## ZEAMMB73_Zm00001d005315 Calcium-dependent lipid-binding (CaLB domain) family protein, Zea mays

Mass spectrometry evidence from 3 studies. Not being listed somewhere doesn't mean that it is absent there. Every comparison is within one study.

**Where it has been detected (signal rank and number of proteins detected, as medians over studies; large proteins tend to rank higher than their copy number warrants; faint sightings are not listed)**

- root; #310 of 1600 (2 studies, 170 to 450)
- root (Zea mays with Herbaspirillum seropedicae); #260 of 1000 (1 study)

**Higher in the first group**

- Herbaspirillum seropedicae HRC54 inoculation vs uninoculated [roots of maize seedlings (var. Dekalb 7815) grown in CaCl2 solution]: 3-fold (n=3)